Blood plasma proteome of adults without neurological disease

EDTA blood plasma was collected alongside lumbar CSF from adults having joint replacement surgery under spinal anaesthesia who had no history of neurological disease. The samples were pooled, and they served as controls in a search for biomarkers of spinal dural arteriovenous fistula, a cause of venous hypertensive myelopathy.

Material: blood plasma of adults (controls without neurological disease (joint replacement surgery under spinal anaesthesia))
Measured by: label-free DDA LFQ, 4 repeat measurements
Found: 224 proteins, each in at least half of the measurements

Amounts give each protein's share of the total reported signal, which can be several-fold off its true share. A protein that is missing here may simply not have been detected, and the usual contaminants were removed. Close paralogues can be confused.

1. ALB — 45%
2. TF — 6.7%
3. IGHG1 — 4.7%
4. HP — 3.8%
5. C3 — 3.7%
6. A2M — 3.5%
7. APOA1 — 3%
8. P0DOX7, Immunoglobulin kappa light chain — 2.8%
9. IGHA1 — 2.5%
10. SERPINA1 — 2.1%
11. IGLL5/IGLC1 — 1.4%
12. C4A — 1.2%
13. APOB — 1.2%
14. IGHM — 1.1%
15. HPX — 1%
16. HBB — 0.76%
17. IGHG2 — 0.72%
18. CP — 0.7%
19. IGHG3 — 0.65%
20. ORM1 — 0.59%
21. CFH — 0.57%
22. HBA1 — 0.51%
23. APOA2 — 0.49%
24. GC — 0.47%
25. IGKC — 0.44%
26. SERPINA3 — 0.42%
27. APOH — 0.4%
28. ITIH2 — 0.39%
29. PLG — 0.38%
30. FN1 — 0.36%
31. SERPINC1 — 0.36%
32. AHSG — 0.33%
33. A1BG — 0.33%
34. ITIH4 — 0.31%
35. CFB — 0.31%
36. KNG1 — 0.3%
37. APOC3 — 0.26%
38. C4BPA — 0.25%
39. F2 — 0.25%
40. APOA4 — 0.22%
41. IGHG4 — 0.19%
42. CLU — 0.19%
43. SERPING1 — 0.19%
44. ITIH1 — 0.18%
45. IGLC3 — 0.17%
46. ORM2 — 0.17%
47. VTN — 0.17%
48. TTR — 0.16%
49. HRG — 0.14%
50. P0DOX2, Immunoglobulin alpha-2 heavy chain — 0.14%
51. GSN — 0.13%
52. AZGP1 — 0.12%
53. AFM — 0.12%
54. C5 — 0.12%
55. APOE — 0.12%
56. AMBP — 0.097%
57. IGKV3-20 — 0.087%
58. APOD — 0.082%
59. C4B — 0.08%
60. APCS — 0.076%
61. SERPIND1 — 0.07%
62. IGKV2-40/IGKV2D-40/IGKV2-28/… — 0.064%
63. PON1 — 0.063%
64. AGT — 0.063%
65. C9 — 0.062%
66. CD5L — 0.062%
67. SERPINF2 — 0.055%
68. RBP4 — 0.054%
69. C1S — 0.054%
70. C1R — 0.053%
71. HPR — 0.052%
72. KLKB1 — 0.047%
73. IGHV3-23 — 0.046%
74. SAA4 — 0.046%
75. JCHAIN — 0.045%
76. IGKV3-15/IGKV3D-7 — 0.045%
77. PGLYRP2 — 0.043%
78. IGKV3-11/IGKV3D-11 — 0.043%
79. PROS1 — 0.042%
80. CFI — 0.042%
81. C1QB — 0.041%
82. C8B — 0.041%
83. IGLV1-47 — 0.041%
84. C7 — 0.039%
85. APOC2 — 0.038%
86. IGKV4-1 — 0.035%
87. IGKV2-24 — 0.033%
88. C1QC — 0.032%
89. C8A — 0.032%
90. C6 — 0.031%
91. IGHV3-9/IGHV3-43D — 0.028%
92. IGHV4-39/IGHV4-30-4/IGHV4-61/… — 0.027%
93. IGLV3-9 — 0.026%
94. SERPINA6 — 0.025%
95. PPBP — 0.025%
96. ITIH3 — 0.024%
97. SERPINF1 — 0.024%
98. PF4/PF4V1 — 0.024%
99. IGHV3-72 — 0.023%
100. LUM — 0.023%
101. C2 — 0.022%
102. C8G — 0.021%
103. IGFALS — 0.021%
104. APOM — 0.021%
105. APOL1 — 0.021%
106. F12 — 0.02%
107. LRG1 — 0.02%
108. IGHV5-51 — 0.02%
109. CFHR1 — 0.019%
110. SERPINA4 — 0.018%
111. IGHD — 0.018%
112. IGHV1-69 — 0.018%
113. IGLV1-51 — 0.017%
114. IGLV7-46/IGLV7-43 — 0.016%
115. SERPINA7 — 0.014%
116. IGLV3-10 — 0.014%
117. IGHV4-28 — 0.014%
118. HABP2 — 0.013%
119. LPA — 0.013%
120. IGKV1-17 — 0.012%
121. FCN3 — 0.012%
122. C4BPB — 0.012%
123. ATRN — 0.012%
124. CPN2 — 0.011%
125. IGLV8-61 — 0.01%
126. IGLV3-25 — 0.01%
127. FGA — 0.0096%
128. PZP — 0.0096%
129. IGKV1-27 — 0.0094%
130. THBS1 — 0.009%
131. GPLD1 — 0.0086%
132. IGHV6-1 — 0.0083%
133. F13B — 0.0082%
134. APOC1 — 0.0082%
135. SERPINA5 — 0.008%
136. CPB2 — 0.0075%
137. C1QA — 0.0074%
138. IGLV3-19 — 0.0071%
139. IGHV3-15 — 0.007%
140. CLEC3B — 0.0067%
141. LGALS3BP — 0.0065%
142. FBLN1 — 0.0062%
143. LBP — 0.0056%
144. BCHE — 0.0056%
145. CPN1 — 0.0055%
146. HBD — 0.0054%
147. LCAT — 0.0051%
148. F10 — 0.0051%
149. IGLV2-11 — 0.005%
150. GPX3 — 0.0049%
151. IGHV3-49 — 0.0048%
152. FETUB — 0.0047%
153. BTD — 0.0045%
154. IGLV1-40 — 0.0045%
155. F9 — 0.0043%
156. PROC — 0.0041%
157. SELENOP — 0.0039%
158. CNDP1 — 0.0038%
159. MST1 — 0.0038%
160. VWF — 0.0036%
161. APOF — 0.0035%
162. CFP — 0.0034%
163. SERPINA10 — 0.0033%
164. IGLL1 — 0.0033%
165. ADIPOQ — 0.0032%
166. IGHV3-74/IGHV3-66/IGHV3-53 — 0.0031%
167. IGKV1-16 — 0.003%
168. MASP1 — 0.003%
169. IGKV1-5 — 0.003%
170. ECM1 — 0.0029%
171. HGFAC — 0.0029%
172. ACTG1/ACTB — 0.0027%
173. IGHV3-64D — 0.0027%
174. SAA1 — 0.0026%
175. B2M — 0.0025%
176. S100A9 — 0.0024%
177. F5 — 0.0024%
178. SHBG — 0.0022%
179. CD14 — 0.002%
180. CA1 — 0.0019%
181. IGKV6D-21 — 0.0017%
182. CFHR2 — 0.0014%
183. DEFA3/DEFA1 — 0.0014%
184. QSOX1 — 0.0013%
185. PLTP — 0.0013%
186. CFD — 0.0012%
187. IGKV2D-30/IGKV2-30 — 0.0012%
188. PRDX2/PRDX1 — 0.0012%
189. MASP2 — 0.0011%
190. TGFBI — 0.0011%
191. C1RL — 0.0011%
192. LYZ — 0.0011%
193. PIGR — 0.00099%
194. PTGDS — 0.00092%
195. PRG4 — 0.00087%
196. RMND1 — 0.00082%
197. APOC4 — 0.00079%
198. PCYOX1 — 0.00076%
199. FCGBP — 0.00076%
200. IGHV1-24 — 0.00066%
201. COMP — 0.00064%
202. IGHV3-64 — 0.00059%
203. MBL2 — 0.00055%
204. VASN — 0.00055%
205. GP1BA — 0.00054%
206. IGHV3-43 — 0.00051%
207. CFHR5 — 0.00048%
208. PFN1 — 0.00045%
209. LCP1 — 0.0004%
210. CRTAC1 — 0.0004%
211. TFRC — 0.00039%
212. CETP — 0.00035%
213. IGFBP3 — 0.00035%
214. CDH5 — 0.00034%
215. CA2 — 0.00033%
216. IGHV2-26 — 0.00032%
217. SELL — 0.00032%
218. LTF — 0.00027%
219. PON3 — 0.00026%
220. MAN1A1 — 0.00021%
221. PROZ — 0.00017%
222. PI16 — 0.00017%
223. PLXDC2 — 0.00015%
224. THBS4 — 0.000079%

The top of the list is made up of the classic high-abundance plasma proteins: albumin, transferrin, immunoglobulins, haptoglobin, complement C3, alpha-2-macroglobulin and the apolipoproteins, including apolipoprotein B-100. The haemoglobin chains may partly come from haemolysis during handling. Values are each protein's share of total intensity, not absolute amounts. The four replicates are technical: aliquots of one pool made from 8 individuals.